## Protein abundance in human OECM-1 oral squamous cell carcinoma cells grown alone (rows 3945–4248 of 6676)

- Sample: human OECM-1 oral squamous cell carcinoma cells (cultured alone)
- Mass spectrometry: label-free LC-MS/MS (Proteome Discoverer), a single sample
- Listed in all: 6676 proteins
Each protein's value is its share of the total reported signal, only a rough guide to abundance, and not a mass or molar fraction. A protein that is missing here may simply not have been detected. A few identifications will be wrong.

Rank	Gene	Description	Amount (ppm)
3945	PEX13	Peroxisomal membrane protein PEX13	9.5
3946	HAX1	HCLS1-associated protein X-1	9.5
3947	CUTC	Copper homeostasis protein cutC homolog	9.5
3948	VKORC1L1	Vitamin K epoxide reductase complex subunit 1-like protein 1	9.5
3949	TONSL	Tonsoku-like protein	9.4
3950	ELOVL1	Very long chain fatty acid elongase 1	9.4
3951	ABCB7	Iron-sulfur clusters transporter ABCB7, mitochondrial	9.4
3952	ATP5F1EP2	ATP synthase subunit epsilon-like protein, mitochondrial	9.4
3953	BLTP1	Bridge-like lipid transfer protein family member 1	9.4
3954	INTS9	Integrator complex subunit 9	9.4
3955	NOP16	Nucleolar protein 16	9.4
3956	TMF1	TATA element modulatory factor	9.4
3957	FAR1	Fatty acyl-CoA reductase 1	9.4
3958	FGF2	Fibroblast growth factor 2	9.3
3959	SUMO4	Small ubiquitin-related modifier 4	9.3
3960	ORC2	Origin recognition complex subunit 2	9.3
3961	POLR3D	DNA-directed RNA polymerase III subunit RPC4	9.3
3962	MED24	Mediator of RNA polymerase II transcription subunit 24	9.3
3963	PTPN14	Tyrosine-protein phosphatase non-receptor type 14	9.3
3964	SCAF1	Splicing factor, arginine/serine-rich 19	9.3
3965	SRA1	Steroid receptor RNA activator 1	9.3
3966	RABEP1	Rab GTPase-binding effector protein 1	9.3
3967	TAMM41	Phosphatidate cytidylyltransferase, mitochondrial	9.3
3968	CCDC93	Coiled-coil domain-containing protein 93	9.3
3969	LYRM4	LYR motif-containing protein 4	9.3
3970	RFK	Riboflavin kinase	9.3
3971	PTRHD1	Putative peptidyl-tRNA hydrolase PTRHD1	9.3
3972	CEP131	Centrosomal protein of 131 kDa	9.3
3973	COMTD1	Catechol O-methyltransferase domain-containing protein 1	9.2
3974	ZC3H4	Zinc finger CCCH domain-containing protein 4	9.2
3975	TLE1	Transducin-like enhancer protein 1	9.2
3976	CCNDBP1	Cyclin-D1-binding protein 1	9.2
3977	DIPK2A	Divergent protein kinase domain 2A	9.2
3978	CHAC2	Glutathione-specific gamma-glutamylcyclotransferase 2	9.2
3979	ACSL5	Long-chain-fatty-acid--CoA ligase 5	9.2
3980	SPAG7	Sperm-associated antigen 7	9.2
3981	FILIP1L	Filamin A-interacting protein 1-like	9.2
3982	LSM6	U6 snRNA-associated Sm-like protein LSm6	9.2
3983	TNFAIP3	Tumor necrosis factor alpha-induced protein 3	9.2
3984	UPRT	Uracil phosphoribosyltransferase homolog	9.2
3985	RABL2B	Rab-like protein 2B	9.2
3986	FARS2	Phenylalanine--tRNA ligase, mitochondrial	9.1
3987	NOPCHAP1	NOP protein chaperone 1	9.1
3988	MEN1	Menin	9.1
3989	HS1BP3	HCLS1-binding protein 3	9.1
3990	TM9SF1	Transmembrane 9 superfamily member 1	9.1
3991	NAA30	N-alpha-acetyltransferase 30	9.1
3992	AHCTF1	Protein ELYS	9.1
3993	TAF9	Transcription initiation factor TFIID subunit 9	9.1
3994	TMEM245	Transmembrane protein 245	9.1
3995	BCAP29	B-cell receptor-associated protein 29	9.1
3996	MRPL53	Large ribosomal subunit protein mL53	9.1
3997	LAMA3	Laminin subunit alpha-3	9.1
3998	UFM1	Ubiquitin-fold modifier 1	9.1
3999	CDC42EP4	Cdc42 effector protein 4	9.1
4000	RILPL1	RILP-like protein 1	9.1
4001	MAU2	MAU2 chromatid cohesion factor homolog	9.1
4002	RIPK2	Receptor-interacting serine/threonine-protein kinase 2	9.1
4003	GDE1	Glycerophosphodiester phosphodiesterase 1	9.1
4004	ZMIZ1	Zinc finger MIZ domain-containing protein 1	9.1
4005	OSBP2	Oxysterol-binding protein 2	9
4006	DLG3	Disks large homolog 3	9
4007	CDIPT	CDP-diacylglycerol--inositol 3-phosphatidyltransferase	9
4008	MTCL1	Microtubule cross-linking factor 1	9
4009	UBAP2	Ubiquitin-associated protein 2	9
4010	HLTF	Helicase-like transcription factor	9
4011	PRRC2B	Protein PRRC2B	9
4012	ENDOG	Endonuclease G, mitochondrial	9
4013	NOP9	Nucleolar protein 9	9
4014	MIS12	Protein MIS12 homolog	9
4015	TFCP2	Alpha-globin transcription factor CP2	9
4016	DIS3L	DIS3-like exonuclease 1	9
4017	SYF2	Pre-mRNA-splicing factor SYF2	9
4018	USP48	Ubiquitin carboxyl-terminal hydrolase 48	9
4019	ICE1	Little elongation complex subunit 1	9
4020	SETDB1	Histone-lysine N-methyltransferase SETDB1	9
4021	TGFB1	Transforming growth factor beta-1 proprotein	9
4022	TLK2	Serine/threonine-protein kinase tousled-like 2	8.9
4023	PPP1R9B	Neurabin-2	8.9
4024	FUCA2	Plasma alpha-L-fucosidase	8.9
4025	ATG2A	Autophagy-related protein 2 homolog A	8.9
4026	UQCRB	Cytochrome b-c1 complex subunit 7	8.9
4027	MRPS12	Small ribosomal subunit protein uS12m	8.9
4028	WASHC2A	WASH complex subunit 2A	8.9
4029	ZNF787	Zinc finger protein 787	8.9
4030	GPS2	G protein pathway suppressor 2	8.9
4031	IFITM3	Interferon-induced transmembrane protein 3	8.8
4032	NSA2	Ribosome biogenesis protein NSA2 homolog	8.8
4033	MID1	E3 ubiquitin-protein ligase Midline-1	8.8
4034	HSF1	Heat shock factor protein 1	8.8
4035	UBE2A	Ubiquitin-conjugating enzyme E2 A	8.8
4036	UBE2D2	Ubiquitin-conjugating enzyme E2 D2	8.8
4037	MTMR12	Myotubularin-related protein 12	8.8
4038	NVL	Nuclear valosin-containing protein-like	8.8
4039	GUF1	Translation factor GUF1, mitochondrial	8.8
4040	PPM1B	Protein phosphatase 1B	8.8
4041	RNF149	E3 ubiquitin-protein ligase RNF149	8.8
4042	TRUB1	Pseudouridylate synthase TRUB1	8.8
4043	ZBTB7A	Zinc finger and BTB domain-containing protein 7A	8.8
4044	S100A2	Protein S100-A2	8.8
4045	RAB11FIP1	Rab11 family-interacting protein 1	8.8
4046	SIL1	Nucleotide exchange factor SIL1	8.8
4047	NOL10	Nucleolar protein 10	8.7
4048	ATP11C	Phospholipid-transporting ATPase IG	8.7
4049	HSD17B7	3-keto-steroid reductase/17-beta-hydroxysteroid dehydrogenase 7	8.7
4050	MAN1A1	Mannosyl-oligosaccharide 1,2-alpha-mannosidase IA	8.7
4051	GALNT1	Polypeptide N-acetylgalactosaminyltransferase 1	8.7
4052	PANX1	Pannexin-1	8.7
4053	CRLF3	Cytokine receptor-like factor 3	8.7
4054	TEAD1	Transcriptional enhancer factor TEF-1	8.7
4055	TRMT61B	tRNA (adenine(58)-N(1))-methyltransferase, mitochondrial	8.7
4056	CIAO2B	Cytosolic iron-sulfur assembly component 2B	8.6
4057	AK3	GTP:AMP phosphotransferase AK3, mitochondrial	8.6
4058	ERGIC2	Endoplasmic reticulum-Golgi intermediate compartment protein 2	8.6
4059	PDCD2	Programmed cell death protein 2	8.6
4060	RBM3	RNA-binding protein 3	8.6
4061	AKAP8	A-kinase anchor protein 8	8.6
4062	TMEM126B	Complex I assembly factor TMEM126B, mitochondrial	8.6
4063	MYH16	Putative uncharacterized protein MYH16	8.6
4064	MLF2	Myeloid leukemia factor 2	8.6
4065	GNG5	Guanine nucleotide-binding protein G(I)/G(S)/G(O) subunit gamma-5	8.6
4066	DENND4C	DENN domain-containing protein 4C	8.6
4067	SDE2	Splicing regulator SDE2	8.6
4068	METTL15	12S rRNA N(4)-cytidine methyltransferase METTL15	8.6
4069	NDUFAF3	NADH dehydrogenase [ubiquinone] 1 alpha subcomplex assembly factor 3	8.6
4070	PSPH	Phosphoserine phosphatase	8.6
4071	GGA1	ADP-ribosylation factor-binding protein GGA1	8.6
4072	MORC2	ATPase MORC2	8.6
4073	LEO1	RNA polymerase-associated protein LEO1	8.6
4074	HAUS5	HAUS augmin-like complex subunit 5	8.5
4075	KCMF1	E3 ubiquitin-protein ligase KCMF1	8.5
4076	IFIT2	Interferon-induced protein with tetratricopeptide repeats 2	8.5
4077	TRIM11	E3 ubiquitin-protein ligase TRIM11	8.5
4078	ADD1	Alpha-adducin	8.5
4079	NDC1	Nucleoporin NDC1	8.5
4080	MAK16	Protein MAK16 homolog	8.5
4081	SURF1	Surfeit locus protein 1	8.5
4082	CLDN1	Claudin-1	8.5
4083	ZC3H13	Zinc finger CCCH domain-containing protein 13	8.5
4084	MOSPD2	Motile sperm domain-containing protein 2	8.5
4085	CAPN15	Calpain-15	8.4
4086	SMARCD1	SWI/SNF-related matrix-associated actin-dependent regulator of chromatin subfamily D member 1	8.4
4087	IGFBP3	Insulin-like growth factor-binding protein 3	8.4
4088	ACTR8	Actin-related protein 8	8.4
4089	TAX1BP3	Tax1-binding protein 3	8.4
4090	VMP1	Vacuole membrane protein 1	8.4
4091	ATPAF2	ATP synthase mitochondrial F1 complex assembly factor 2	8.4
4092	GNL3L	Guanine nucleotide-binding protein-like 3-like protein	8.4
4093	GPAA1	GPI-anchor transamidase component GPAA1	8.4
4094	EPN2	Epsin-2	8.4
4095	SCAF4	SR-related and CTD-associated factor 4	8.4
4096	GLT8D1	Glycosyltransferase 8 domain-containing protein 1	8.4
4097	GPR107	Protein GPR107	8.4
4098	HRAS	GTPase HRas	8.4
4099	WTAP	Pre-mRNA-splicing regulator WTAP	8.4
4100	RWDD4	RWD domain-containing protein 4	8.3
4101	IGF1R	Insulin-like growth factor 1 receptor	8.3
4102	CDKAL1	Threonylcarbamoyladenosine tRNA methylthiotransferase	8.3
4103	RAD51	DNA repair protein RAD51 homolog 1	8.3
4104	RBM5	RNA-binding protein 5	8.3
4105	DBN1	Drebrin	8.3
4106	CCNYL1	Cyclin-Y-like protein 1	8.3
4107	MICOS13	MICOS complex subunit MIC13	8.3
4108	NRM	Nurim	8.3
4109	COL4A1	Collagen alpha-1(IV) chain	8.3
4110	SDHC	Succinate dehydrogenase cytochrome b560 subunit, mitochondrial	8.3
4111	LY6K	Lymphocyte antigen 6K	8.3
4112	EPB41	Protein 4.1	8.3
4113	DCAF13	DDB1- and CUL4-associated factor 13	8.3
4114	PLSCR3	Phospholipid scramblase 3	8.3
4115	OAS3	2'-5'-oligoadenylate synthase 3	8.2
4116	GDA	Guanine deaminase	8.2
4117	CUX1	Homeobox protein cut-like 1	8.2
4118	PIP5K1A	Phosphatidylinositol 4-phosphate 5-kinase type-1 alpha	8.2
4119	COIL	Coilin	8.2
4120	LMCD1	LIM and cysteine-rich domains protein 1	8.2
4121	RRP7A	Ribosomal RNA-processing protein 7 homolog A	8.2
4122	RPS6KB2	Ribosomal protein S6 kinase beta-2	8.2
4123	MBLAC2	Acyl-coenzyme A thioesterase MBLAC2	8.2
4124	GTF2E1	General transcription factor IIE subunit 1	8.2
4125	NUDT8	Mitochondrial coenzyme A diphosphatase NUDT8	8.2
4126	DDHD2	Triacylglycerol hydrolase DDHD2	8.2
4127	GDAP2	Ganglioside-induced differentiation-associated protein 2	8.2
4128	AP2S1	AP-2 complex subunit sigma	8.2
4129	NNMT	Nicotinamide N-methyltransferase	8.2
4130	CD99	CD99 antigen	8.2
4131	DDX31	ATP-dependent DNA helicase DDX31	8.2
4132	CARD19	Caspase recruitment domain-containing protein 19	8.2
4133	SMARCAD1	SWI/SNF-related matrix-associated actin-dependent regulator of chromatin subfamily A containing DEAD/H box 1	8.2
4134	DSCC1	Sister chromatid cohesion protein DCC1	8.2
4135	LGMN	Legumain	8.2
4136	SNUPN	Snurportin-1	8.1
4137	NAV2	Neuron navigator 2	8.1
4138	MOB2	MOB kinase activator 2	8.1
4139	MED8	Mediator of RNA polymerase II transcription subunit 8	8.1
4140	ATP13A3	Polyamine-transporting ATPase 13A3	8.1
4141	ELP5	Elongator complex protein 5	8.1
4142	HLA-E	HLA class I histocompatibility antigen, alpha chain E	8.1
4143	POLR1G	DNA-directed RNA polymerase I subunit RPA34	8.1
4144	EXD2	Exonuclease 3'-5' domain-containing protein 2	8.1
4145	SNIP1	Smad nuclear-interacting protein 1	8.1
4146	UBL7	Ubiquitin-like protein 7	8.1
4147	KIRREL1	Kin of IRRE-like protein 1	8.1
4148	TMEM167A	Protein kish-A	8.1
4149	MRPL14	Large ribosomal subunit protein uL14m	8.1
4150	PIAS1	E3 SUMO-protein ligase PIAS1	8.1
4151	ACADSB	Short/branched chain specific acyl-CoA dehydrogenase, mitochondrial	8.1
4152	SLU7	Pre-mRNA-splicing factor SLU7	8.1
4153	HTRA2	Serine protease HTRA2, mitochondrial	8.1
4154	SMN1	Survival motor neuron protein	8.1
4155	SEC14L2	SEC14-like protein 2	8.1
4156	COMMD7	COMM domain-containing protein 7	8
4157	CHST14	Carbohydrate sulfotransferase 14	8
4158	BPTF	Nucleosome-remodeling factor subunit BPTF	8
4159	DCD	Dermcidin	8
4160	DNTTIP1	Deoxynucleotidyltransferase terminal-interacting protein 1	8
4161	NDUFS4	NADH dehydrogenase [ubiquinone] iron-sulfur protein 4, mitochondrial	8
4162	GOLM2	Protein GOLM2	8
4163	AGPAT5	1-acyl-sn-glycerol-3-phosphate acyltransferase epsilon	8
4164	TMT1A	Thiol S-methyltransferase TMT1A	8
4165	CHAF1A	Chromatin assembly factor 1 subunit A	8
4166	PLA2G15	Lysosomal phospholipase A and acyltransferase	8
4167	TRIM65	E3 ubiquitin-protein ligase TRIM65	7.9
4168	GTF2A2	Transcription initiation factor IIA subunit 2	7.9
4169	RPP25L	Ribonuclease P protein subunit p25-like protein	7.9
4170	CTSC	Dipeptidyl peptidase 1	7.9
4171	PRNP	Major prion protein	7.9
4172	TRAF1	TNF receptor-associated factor 1	7.9
4173	ATP6V1G1	V-type proton ATPase subunit G 1	7.9
4174	BIRC6	Dual E2 ubiquitin-conjugating enzyme/E3 ubiquitin-protein ligase BIRC6	7.9
4175	RAPGEF6	Rap guanine nucleotide exchange factor 6	7.8
4176	DCP1B	mRNA-decapping enzyme 1B	7.8
4177	MTMR2	Phosphatidylinositol-3,5-bisphosphate 3-phosphatase MTMR2	7.8
4178	KIAA0319L	Dyslexia-associated protein KIAA0319-like protein	7.8
4179	FAM83B	Protein FAM83B	7.8
4180	COL4A5	Collagen alpha-5(IV) chain	7.8
4181	TBCK	TBC domain-containing protein kinase-like protein	7.8
4182	HAUS3	HAUS augmin-like complex subunit 3	7.8
4183	RALGPS2	Ras-specific guanine nucleotide-releasing factor RalGPS2	7.8
4184	NBN	Nibrin	7.8
4185	CCND1	G1/S-specific cyclin-D1	7.8
4186	DHCR7	7-dehydrocholesterol reductase	7.8
4187	SLC30A7	Zinc transporter 7	7.7
4188	UPF3B	Regulator of nonsense transcripts 3B	7.7
4189	NCAPG2	Condensin-2 complex subunit G2	7.7
4190	DCAKD	Dephospho-CoA kinase domain-containing protein	7.7
4191	GTF2H4	General transcription factor IIH subunit 4	7.7
4192	SPTBN2	Spectrin beta chain, non-erythrocytic 2	7.7
4193	EMC6	ER membrane protein complex subunit 6	7.7
4194	TSPAN14	Tetraspanin-14	7.7
4195	PPP6R1	Serine/threonine-protein phosphatase 6 regulatory subunit 1	7.7
4196	NEDD1	Protein NEDD1	7.7
4197	ARMC9	LisH domain-containing protein ARMC9	7.7
4198	RUFY2	RUN and FYVE domain-containing protein 2	7.7
4199	MED6	Mediator of RNA polymerase II transcription subunit 6	7.7
4200	BASP1	Brain acid soluble protein 1	7.7
4201	PDE4DIP	Myomegalin	7.7
4202	INTS5	Integrator complex subunit 5	7.7
4203	MTHFS	5-formyltetrahydrofolate cyclo-ligase	7.7
4204	WASHC3	WASH complex subunit 3	7.6
4205	CHD3	Chromodomain-helicase-DNA-binding protein 3	7.6
4206	RIOK3	Serine/threonine-protein kinase RIO3	7.6
4207	NAT1	Arylamine N-acetyltransferase 1	7.6
4208	MPHOSPH6	M-phase phosphoprotein 6	7.6
4209	ESRP1	Epithelial splicing regulatory protein 1	7.6
4210	CD2BP2	CD2 antigen cytoplasmic tail-binding protein 2	7.6
4211	CHD2	Chromodomain-helicase-DNA-binding protein 2	7.6
4212	MARCHF5	E3 ubiquitin-protein ligase MARCHF5	7.6
4213	SCAMP4	Secretory carrier-associated membrane protein 4	7.6
4214	COX7A2L	Cytochrome c oxidase subunit 7A2-like, mitochondrial	7.6
4215	CTH	Cystathionine gamma-lyase	7.6
4216	ORMDL3	ORM1-like protein 3	7.6
4217	ATRX	Transcriptional regulator ATRX	7.6
4218	TSPOAP1	Peripheral-type benzodiazepine receptor-associated protein 1	7.5
4219	PRPF39	Pre-mRNA-processing factor 39	7.5
4220	C11orf54	Ester hydrolase C11orf54	7.5
4221	COMMD10	COMM domain-containing protein 10	7.5
4222	UXT	Protein UXT	7.5
4223	WWP2	NEDD4-like E3 ubiquitin-protein ligase WWP2	7.5
4224	ELMOD2	ELMO domain-containing protein 2	7.5
4225	RBMS2	RNA-binding motif, single-stranded-interacting protein 2	7.5
4226	SBF1	Myotubularin-related protein 5	7.5
4227	TMEM87A	Transmembrane protein 87A	7.5
4228	GXYLT1	Glucoside xylosyltransferase 1	7.5
4229	GCSH	Glycine cleavage system H protein, mitochondrial	7.5
4230	GFER	FAD-linked sulfhydryl oxidase ALR	7.5
4231	ISCU	Iron-sulfur cluster assembly enzyme ISCU	7.4
4232	YEATS4	YEATS domain-containing protein 4	7.4
4233	ANGEL2	Protein angel homolog 2	7.4
4234	TLN2	Talin-2	7.4
4235	COBLL1	Cordon-bleu protein-like 1	7.4
4236	NUCB1	Nucleobindin-1	7.4
4237	SEMA3C	Semaphorin-3C	7.4
4238	KLC4	Kinesin light chain 4	7.4
4239	RHOT1	Mitochondrial Rho GTPase 1	7.4
4240	NDUFB8	NADH dehydrogenase [ubiquinone] 1 beta subcomplex subunit 8, mitochondrial	7.4
4241	ABI2	Abl interactor 2	7.4
4242	EXOC6B	Exocyst complex component 6B	7.4
4243	GGA3	ADP-ribosylation factor-binding protein GGA3	7.4
4244	METTL5	rRNA N(6)-adenosine-methyltransferase METTL5	7.4
4245	SEMA7A	Semaphorin-7A	7.4
4246	SPG7	Mitochondrial inner membrane m-AAA protease component paraplegin	7.4
4247	ZNF330	Zinc finger protein 330	7.4
4248	SUZ12	Polycomb protein SUZ12	7.4